Title: AGO4A Protein argonaute 4A, Oryza sativa

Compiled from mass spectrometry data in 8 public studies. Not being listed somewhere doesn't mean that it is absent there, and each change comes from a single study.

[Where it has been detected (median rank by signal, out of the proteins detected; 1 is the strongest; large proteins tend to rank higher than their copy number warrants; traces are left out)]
• cultured cells [no. 440 of 1900 (1 study)]
• shoot (Oryza sativa with Rhizoctonia solani) [no. 780 of 4300 (1 study)]
• shoot [no. 790 of 4300 (1 study)]
• leaf (Oryza sativa with Magnaporthe oryzae) [no. 740 of 1600 (1 study)]
• leaf [no. 1500 of 6800 (4 studies, 810 to 2200)]
• anther [no. 890 of 1700 (1 study)]
• seed [no. 1800 of 6000 (1 study)]
• seedling [no. 2500 of 4200 (1 study)]